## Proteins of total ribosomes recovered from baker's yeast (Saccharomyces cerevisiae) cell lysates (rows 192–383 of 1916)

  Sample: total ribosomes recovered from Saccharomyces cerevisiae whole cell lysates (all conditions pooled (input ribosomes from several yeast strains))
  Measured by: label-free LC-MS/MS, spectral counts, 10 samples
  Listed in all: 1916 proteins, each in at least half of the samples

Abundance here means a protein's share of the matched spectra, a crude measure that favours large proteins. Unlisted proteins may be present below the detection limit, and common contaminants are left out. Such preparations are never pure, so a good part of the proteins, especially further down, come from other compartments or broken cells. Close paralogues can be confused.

SEC18 (Vesicular-fusion protein SEC18) [P18759]: 0.12%, annotated in: cytoplasm; POL5 (rDNA transcriptional regulator POL5) [P39985]: 0.12%, annotated in: nucleus and nucleolus; SUP45 (Eukaryotic peptide chain release factor subunit 1) [P12385]: 0.12%, annotated in: cytoplasm; MIC60 (MICOS complex subunit MIC60) [P36112]: 0.12%, annotated in: mitochondrion; SXM1 (Importin beta SMX1) [Q04175]: 0.11%, annotated in: cytoplasm and nucleus; OLE1 (Acyl-CoA desaturase 1) [P21147]: 0.11%, annotated in: endoplasmic reticulum; TRM3 (tRNA (guanosine(18)-2'-O)-methyltransferase) [Q07527]: 0.11%, annotated in: cytoplasm; IKI3 (Elongator complex protein 1) [Q06706]: 0.11%, annotated in: cytoplasm and nucleus; RPT5 (26S proteasome regulatory subunit 6A) [P33297]: 0.11%, annotated in: cytoplasm and nucleus; TIF4631 (Eukaryotic initiation factor 4F subunit p150) [P39935]: 0.11%, annotated in: cytoplasm and p-body; SEC63 (Protein translocation protein SEC63) [P14906]: 0.11%, annotated in: endoplasmic reticulum and nucleus; TUB2 (Tubulin beta chain) [P02557]: 0.11%, annotated in: cytoplasm and cytoskeleton; FBA1 (Fructose-bisphosphate aldolase) [P14540]: 0.11%; TCP1 (T-complex protein 1 subunit alpha) [P12612]: 0.11%, annotated in: cytoplasm; FUN12 (Eukaryotic translation initiation factor 5B) [P39730]: 0.11%, annotated in: cytoplasm.
DOP1 (Protein DOP1) [Q03921]: 0.11%, annotated in: Golgi; TRM1 (tRNA (guanine(26)-N(2))-dimethyltransferase, mitochondrial) [P15565]: 0.11%, annotated in: mitochondrion and nucleus; TEF4 (Elongation factor 1-gamma 2) [P36008]: 0.11%, annotated in: cytoplasm; ENP1 (Essential nuclear protein 1) [P38333]: 0.11%, annotated in: cytoplasm and nucleus; HMG1 (3-hydroxy-3-methylglutaryl-coenzyme A reductase 1) [P12683]: 0.11%, annotated in: endoplasmic reticulum and nucleus; ADH1 (Alcohol dehydrogenase 1) [P00330]: 0.11%, annotated in: cytoplasm; CCT7 (T-complex protein 1 subunit eta) [P42943]: 0.11%, annotated in: cytoplasm; RPB2 (DNA-directed RNA polymerase II subunit RPB2) [P08518]: 0.11%, annotated in: nucleus; SKI3 (Superkiller protein 3) [P17883]: 0.11%, annotated in: cytoplasm and nucleus; SEC21 (Coatomer subunit gamma) [P32074]: 0.11%, annotated in: cytoplasm and Golgi; PDB1 (Pyruvate dehydrogenase E1 component subunit beta, mitochondrial) [P32473]: 0.11%, annotated in: mitochondrion; ILV1 (Threonine dehydratase, mitochondrial) [P00927]: 0.11%, annotated in: mitochondrion; NUP170 (Nucleoporin NUP170) [P38181]: 0.11%, annotated in: nucleus and nuclear pore complex; RPC40 (DNA-directed RNA polymerases I and III subunit RPAC1) [P07703]: 0.11%, annotated in: nucleus and nucleolus; KAR2 (Endoplasmic reticulum chaperone BiP) [P16474]: 0.11%, annotated in: endoplasmic reticulum.
SAH1 (Adenosylhomocysteinase) [P39954]: 0.1%; CCT5 (T-complex protein 1 subunit epsilon) [P40413]: 0.1%, annotated in: cytoplasm; RNA1 (Ran GTPase-activating protein 1) [P11745]: 0.1%, annotated in: cytoplasm; RPS9A (Small ribosomal subunit protein uS4A) [O13516]: 0.1%, annotated in: cytoplasm and nucleus; URB1 (Nucleolar pre-ribosomal-associated protein 1) [P34241]: 0.1%, annotated in: nucleus and nucleolus; TIF34 (Eukaryotic translation initiation factor 3 subunit I) [P40217]: 0.1%, annotated in: cytoplasm; NOP4 (Nucleolar protein 4) [P37838]: 0.1%, annotated in: nucleus and nucleolus; RBG1 (Ribosome-interacting GTPase 1) [P39729]: 0.1%, annotated in: cytoplasm; CCT6 (T-complex protein 1 subunit zeta) [P39079]: 0.1%, annotated in: cytoplasm; CYS4 (Cystathionine beta-synthase) [P32582]: 0.1%; UTP22 (U3 small nucleolar RNA-associated protein 22) [P53254]: 0.1%, annotated in: nucleus and nucleolus; SSC1 (Import motor subunit, mitochondrial) [P0CS90]: 0.1%, annotated in: mitochondrion; NUM1 (Nuclear migration protein NUM1) [Q00402]: 0.1%, annotated in: bud tip; ILS1 (Isoleucine--tRNA ligase, cytoplasmic) [P09436]: 0.1%, annotated in: cytoplasm; VAS1 (Valine--tRNA ligase, mitochondrial) [P07806]: 0.099%, annotated in: cytoplasm and mitochondrion.
LCB1 (Serine palmitoyltransferase 1) [P25045]: 0.098%, annotated in: cytoplasm and endoplasmic reticulum; ARB1 (ABC transporter ATP-binding protein ARB1) [P40024]: 0.097%, annotated in: cytoplasm and nucleus; SSA1 (Heat shock protein SSA1) [P10591]: 0.097%, annotated in: cytoplasm and secreted; LPD1 (Dihydrolipoyl dehydrogenase, mitochondrial) [P09624]: 0.097%, annotated in: mitochondrion; PSA1 (Mannose-1-phosphate guanyltransferase) [P41940]: 0.096%, annotated in: cytoplasm; MIS1 (C-1-tetrahydrofolate synthase, mitochondrial) [P09440]: 0.096%, annotated in: mitochondrion; BMS1 (Ribosome biogenesis protein BMS1) [Q08965]: 0.096%, annotated in: cytoplasm and nucleus; TCB1 (Tricalbin-1) [Q12466]: 0.095%, annotated in: cell membrane and endoplasmic reticulum; GCD1 (Translation initiation factor eIF2B subunit gamma) [P09032]: 0.095%, annotated in: cytoplasm and cytosol; ALD6 (Magnesium-activated aldehyde dehydrogenase, cytosolic) [P54115]: 0.095%, annotated in: cytoplasm; TOP2 (DNA topoisomerase 2) [P06786]: 0.095%, annotated in: nucleus; ACS2 (Acetyl-coenzyme A synthetase 2) [P52910]: 0.094%, annotated in: cytoplasm and nucleus; RPT3 (26S proteasome regulatory subunit 6B homolog) [P33298]: 0.094%, annotated in: cytoplasm and nucleus; RPL33A (Large ribosomal subunit protein eL33A) [P05744]: 0.093%, annotated in: cytoplasm; CCT2 (T-complex protein 1 subunit beta) [P39076]: 0.093%, annotated in: cytoplasm.
ARC1 (tRNA-aminoacylation cofactor ARC1) [P46672]: 0.092%, annotated in: cytoplasm; NOP2 (25S rRNA (cytosine(2870)-C(5))-methyltransferase) [P40991]: 0.092%, annotated in: nucleus and nucleolus; VMA6 (V-type proton ATPase subunit d) [P32366]: 0.092%, annotated in: vacuole; SPB1 (27S pre-rRNA (guanosine(2922)-2'-O)-methyltransferase) [P25582]: 0.091%, annotated in: nucleus and nucleolus; NOP12 (Nucleolar protein 12) [Q08208]: 0.091%, annotated in: nucleus and nucleolus; RPA190 (DNA-directed RNA polymerase I subunit RPA190) [P10964]: 0.091%, annotated in: nucleus and nucleolus; TCB3 (Tricalbin-3) [Q03640]: 0.09%, annotated in: cell membrane and endoplasmic reticulum; NUP157 (Nucleoporin NUP157) [P40064]: 0.09%, annotated in: nucleus and nuclear pore complex; MAK5 (ATP-dependent RNA helicase MAK5) [P38112]: 0.09%, annotated in: nucleus and nucleolus; SDA1 (Protein SDA1) [P53313]: 0.09%, annotated in: nucleus and nucleolus; RRB1 (Ribosome assembly protein RRB1) [Q04225]: 0.09%, annotated in: nucleus; PWP2 (Periodic tryptophan protein 2) [P25635]: 0.09%, annotated in: nucleus and nucleolus; UTP8 (U3 small nucleolar RNA-associated protein 8) [P53276]: 0.089%, annotated in: nucleus and nucleolus; CIC1 (Proteasome-interacting protein CIC1) [P38779]: 0.089%, annotated in: nucleus and nucleolus; RIX7 (Ribosome biogenesis ATPase RIX7) [Q07844]: 0.089%, annotated in: nucleus and nucleolus.
UTP13 (U3 small nucleolar RNA-associated protein 13) [Q05946]: 0.089%, annotated in: nucleus and nucleolus; CPA2 (Carbamoyl phosphate synthase arginine-specific large chain) [P03965]: 0.089%, annotated in: cytoplasm; CSE1 (Importin alpha re-exporter) [P33307]: 0.088%, annotated in: cytoplasm and nucleus; SPF1 (Endoplasmic reticulum transmembrane helix translocase) [P39986]: 0.088%, annotated in: endoplasmic reticulum; RPT1 (26S proteasome regulatory subunit 7 homolog) [P33299]: 0.088%, annotated in: cytoplasm and nucleus; EBP2 (rRNA-processing protein EBP2) [P36049]: 0.088%, annotated in: nucleus and nucleolus; SAS10 (Something about silencing protein 10) [Q12136]: 0.087%, annotated in: nucleus and nucleolus; SKI2 (Antiviral helicase SKI2) [P35207]: 0.087%, annotated in: cytoplasm; NMD5 (Nonsense-mediated mRNA decay protein 5) [P46970]: 0.087%, annotated in: nucleus and cytoplasm; THS1 (Threonine--tRNA ligase, cytoplasmic) [P04801]: 0.087%, annotated in: cytoplasm; CHO2 (Phosphatidylethanolamine N-methyltransferase) [P05374]: 0.087%, annotated in: endoplasmic reticulum; ALA1 (Alanine--tRNA ligase, mitochondrial) [P40825]: 0.086%, annotated in: cytoplasm and mitochondrion; NCL1 (Multisite-specific tRNA:(cytosine-C(5))-methyltransferase) [P38205]: 0.086%, annotated in: nucleus and nucleolus; SSE1 (Heat shock protein homolog SSE1) [P32589]: 0.085%, annotated in: cytoplasm; MCM4 (DNA replication licensing factor MCM4) [P30665]: 0.085%, annotated in: nucleus.
RVB2 (RuvB-like protein 2) [Q12464]: 0.085%, annotated in: nucleus and nucleoplasm; DPS1 (Aspartate--tRNA ligase, cytoplasmic) [P04802]: 0.085%, annotated in: cytoplasm; CDC28 (Cyclin-dependent kinase 1) [P00546]: 0.084%; QCR2 (Cytochrome b-c1 complex subunit 2, mitochondrial) [P07257]: 0.084%, annotated in: mitochondrion; SSZ1 (Ribosome-associated complex subunit SSZ1) [P38788]: 0.084%, annotated in: cytoplasm; RIX1 (Pre-rRNA-processing protein RIX1) [P38883]: 0.084%, annotated in: nucleus; RKR1 (E3 ubiquitin-protein ligase listerin) [Q04781]: 0.084%, annotated in: nucleus and cytoplasm; PUS1 (tRNA pseudouridine synthase 1) [Q12211]: 0.084%, annotated in: nucleus; YCF1 (Metal resistance protein YCF1) [P39109]: 0.083%, annotated in: vacuole; HCA4 (ATP-dependent RNA helicase HCA4) [P20448]: 0.083%, annotated in: nucleus and nucleolus; RRP3 (ATP-dependent rRNA helicase RRP3) [P38712]: 0.082%, annotated in: nucleus; BCP1 (Protein BCP1) [Q06338]: 0.082%, annotated in: cytoplasm and nucleus; RPL6A (Large ribosomal subunit protein eL6A) [Q02326]: 0.08%, annotated in: cytoplasm; URB2 (Nucleolar pre-ribosomal-associated protein 2) [P47108]: 0.08%, annotated in: nucleus and nucleolus; NOC2 (Nucleolar complex protein 2) [P39744]: 0.08%, annotated in: nucleus and nucleolus.
RPL21B (Large ribosomal subunit protein eL21B) [Q12672]: 0.08%, annotated in: cytoplasm; RPT2 (26S proteasome regulatory subunit 4 homolog) [P40327]: 0.079%, annotated in: cytoplasm and nucleus; TRM5 (tRNA (guanine(37)-N(1))-methyltransferase) [P38793]: 0.079%, annotated in: mitochondrion and nucleus; TY1B-OL (Transposon Ty1-OL Gag-Pol polyprotein) [Q12273]: 0.079%, seen in 9 of 10, annotated in: cytoplasm and nucleus; TIF1 (ATP-dependent RNA helicase eIF4A) [P10081]: 0.078%, annotated in: cytoplasm; IDH1 (Isocitrate dehydrogenase [NAD] subunit 1, mitochondrial) [P28834]: 0.077%, annotated in: mitochondrion; RPL9B (Large ribosomal subunit protein uL6B) [P51401]: 0.077%, annotated in: cytoplasm; TUB3 (Tubulin alpha-3 chain) [P09734]: 0.077%, annotated in: cytoplasm and cytoskeleton; LCB2 (Serine palmitoyltransferase 2) [P40970]: 0.077%, annotated in: cytoplasm and endoplasmic reticulum; EGD2 (Nascent polypeptide-associated complex subunit alpha) [P38879]: 0.077%, annotated in: cytoplasm and nucleus; GEA2 (ARF guanine-nucleotide exchange factor 2) [P39993]: 0.077%, annotated in: cytoplasm and cytosol; GDH1 (NADP-specific glutamate dehydrogenase 1) [P07262]: 0.076%; TMA46 (Translation machinery-associated protein 46) [Q12000]: 0.076%, annotated in: cytoplasm; MET6 (5-methyltetrahydropteroyltriglutamate--homocysteine methyltransferase) [P05694]: 0.076%; SSD1 (Protein SSD1) [P24276]: 0.075%.
TUB1 (Tubulin alpha-1 chain) [P09733]: 0.075%, annotated in: cytoplasm and cytoskeleton; MSN5 (Protein MSN5) [P52918]: 0.075%; TY1B-ER1 (Transposon Ty1-ER1 Gag-Pol polyprotein) [Q03612]: 0.075%, seen in 7 of 10, annotated in: cytoplasm and nucleus; MPP10 (U3 small nucleolar RNA-associated protein MPP10) [P47083]: 0.075%, annotated in: nucleus and nucleolus; RPT4 (26S proteasome subunit RPT4) [P53549]: 0.074%; GGC1 (Mitochondrial GTP/GDP carrier protein 1) [P38988]: 0.074%, annotated in: mitochondrion; NUP133 (Nucleoporin NUP133) [P36161]: 0.074%, annotated in: nucleus and nuclear pore complex; DED81 (Asparagine--tRNA ligase, cytoplasmic) [P38707]: 0.074%, annotated in: cytoplasm and cytosol; MCM6 (DNA replication licensing factor MCM6) [P53091]: 0.073%, annotated in: nucleus; SEC13 (Protein transport protein SEC13) [Q04491]: 0.073%, annotated in: cytoplasmic vesicle and copii-coated vesicle membrane; UTP15 (U3 small nucleolar RNA-associated protein 15) [Q04305]: 0.073%, annotated in: nucleus and nucleolus; PGI1 (Glucose-6-phosphate isomerase) [P12709]: 0.073%, annotated in: cytoplasm and cytosol; ERG11 (Lanosterol 14-alpha demethylase CYP51) [P10614]: 0.073%, annotated in: endoplasmic reticulum; MON2 (Protein MON2) [P48563]: 0.072%, annotated in: Golgi; MCM5 (Minichromosome maintenance protein 5) [P29496]: 0.072%, annotated in: nucleus.
MET18 (DNA repair/transcription protein MET18/MMS19) [P40469]: 0.072%, annotated in: nucleus; ERG27 (3-keto-steroid reductase ERG27) [Q12452]: 0.072%, annotated in: endoplasmic reticulum and lipid droplet; TCB2 (Tricalbin-2) [P48231]: 0.071%, annotated in: cell membrane and endoplasmic reticulum; RIA1 (Ribosome assembly protein 1) [P53893]: 0.071%, annotated in: cytoplasm; PDX1 (Pyruvate dehydrogenase complex protein X component, mitochondrial) [P16451]: 0.071%, annotated in: mitochondrion; ACO2 (Homocitrate dehydratase, mitochondrial) [P39533]: 0.071%, annotated in: mitochondrion; COR1 (Cytochrome b-c1 complex subunit 1, mitochondrial) [P07256]: 0.071%, annotated in: mitochondrion; BRX1 (Ribosome biogenesis protein BRX1) [Q08235]: 0.07%, annotated in: nucleus and nucleolus; PWP1 (Periodic tryptophan protein 1) [P21304]: 0.07%; ILV5 (Ketol-acid reductoisomerase, mitochondrial) [P06168]: 0.07%, annotated in: mitochondrion; AAH1 (Adenine deaminase) [P53909]: 0.07%, annotated in: cytoplasm and nucleus; LSG1 (Large subunit GTPase 1) [P53145]: 0.07%, annotated in: cytoplasm; RPS26A (Small ribosomal subunit protein eS26A) [P39938]: 0.07%, annotated in: cytoplasm; BEM2 (GTPase-activating protein BEM2/IPL2) [P39960]: 0.069%; KRI1 (Protein KRI1) [P42846]: 0.069%, annotated in: nucleus and nucleolus.
RPS27A/RPS27B (Small ribosomal subunit protein eS27A) [P35997]: 0.068%, annotated in: cytoplasm; NUP188 (Nucleoporin NUP188) [P52593]: 0.068%, annotated in: nucleus and nuclear pore complex; IDH2 (Isocitrate dehydrogenase [NAD] subunit 2, mitochondrial) [P28241]: 0.067%, annotated in: mitochondrion; PUF6 (Pumilio homology domain family member 6) [Q04373]: 0.067%, annotated in: bud tip and nucleus; SNQ2 (Protein SNQ2) [P32568]: 0.067%, annotated in: membrane; UTP4 (U3 small nucleolar RNA-associated protein 4) [Q06679]: 0.067%, annotated in: nucleus and nucleolus; RPL34B/RPL34A (Large ribosomal subunit protein eL34B) [P40525]: 0.067%, annotated in: cytoplasm; RPL42A (Large ribosomal subunit protein eL42A) [P0CX27]: 0.066%, annotated in: cytoplasm; STT4 (Phosphatidylinositol 4-kinase STT4) [P37297]: 0.066%; RET1 (DNA-directed RNA polymerase III subunit RPC2) [P22276]: 0.065%, annotated in: nucleus; NOP9 (Nucleolar protein 9) [P47077]: 0.065%, annotated in: nucleus and nucleolus; XRN1 (5'-3' exoribonuclease 1) [P22147]: 0.065%, annotated in: cytoplasm and perinuclear region; DBP9 (ATP-dependent RNA helicase DBP9) [Q06218]: 0.065%, annotated in: nucleus and nucleolus; ERG26 (Sterol-4-alpha-carboxylate 3-dehydrogenase ERG26, decarboxylating) [P53199]: 0.065%, annotated in: endoplasmic reticulum; KAP104 (Importin subunit beta-2) [P38217]: 0.064%, annotated in: cytoplasm and nucleus.
RRP8 (25S rRNA (adenine(645)-N(1))-methyltransferase) [P38961]: 0.064%, annotated in: nucleus and nucleolus; UTP21 (U3 small nucleolar RNA-associated protein 21) [Q06078]: 0.063%, annotated in: nucleus and nucleolus; ERG13 (Hydroxymethylglutaryl-CoA synthase) [P54839]: 0.063%; MSS51 (Protein MSS51, mitochondrial) [P32335]: 0.063%, annotated in: mitochondrion; PAA1 (Polyamine N-acetyltransferase 1) [Q12447]: 0.063%, annotated in: cytoplasm; LOS1 (Exportin-T) [P33418]: 0.063%, annotated in: nucleus and cytoplasm; PRS1 (Ribose-phosphate pyrophosphokinase 1) [P32895]: 0.063%, annotated in: cytoplasm; TRP2 (Anthranilate synthase component 1) [P00899]: 0.063%; RLI1 (Translation initiation factor RLI1) [Q03195]: 0.063%, annotated in: cytoplasm and nucleus; CPA1 (Carbamoyl phosphate synthase arginine-specific small chain) [P07258]: 0.063%, annotated in: cytoplasm; CDC60 (Leucine--tRNA ligase, cytoplasmic) [P26637]: 0.062%, annotated in: cytoplasm; HXT3 (Low-affinity glucose transporter HXT3) [P32466]: 0.061%, annotated in: membrane; RPP2B (Large ribosomal subunit protein P2B) [P02400]: 0.061%, annotated in: cytoplasm; NOP13 (Nucleolar protein 13) [P53883]: 0.061%, annotated in: nucleus and nucleolus; PGA3 (Plasma membrane-associated coenzyme Q6 reductase PGA3) [Q12746]: 0.061%, annotated in: cell membrane and endoplasmic reticulum.
DIP2 (U3 small nucleolar RNA-associated protein 12) [Q12220]: 0.061%, annotated in: nucleus and nucleolus; IPI3 (Pre-rRNA-processing protein IPI3) [P53877]: 0.061%, annotated in: nucleus; IST2 (Increased sodium tolerance protein 2) [P38250]: 0.061%, annotated in: cell membrane; GCD7 (Translation initiation factor eIF2B subunit beta) [P32502]: 0.061%, annotated in: cytoplasm and cytosol; OAC1 (Mitochondrial oxaloacetate transport protein) [P32332]: 0.061%, annotated in: mitochondrion; TRM732 (tRNA (32-2'-O)-methyltransferase regulator TRM732) [Q03496]: 0.061%, annotated in: cytoplasm; AAT1 (Aspartate aminotransferase, mitochondrial) [Q01802]: 0.06%, annotated in: mitochondrion; LYS4 (Homoaconitase, mitochondrial) [P49367]: 0.06%, annotated in: mitochondrion; NOC3 (Nucleolar complex-associated protein 3) [Q07896]: 0.06%, annotated in: nucleus and nucleolus; RPN7 (26S proteasome regulatory subunit RPN7) [Q06103]: 0.06%, annotated in: nucleus; SHM1 (Serine hydroxymethyltransferase, mitochondrial) [P37292]: 0.06%, annotated in: mitochondrion; RSM23 (Small ribosomal subunit protein mS29) [Q01163]: 0.06%, annotated in: mitochondrion.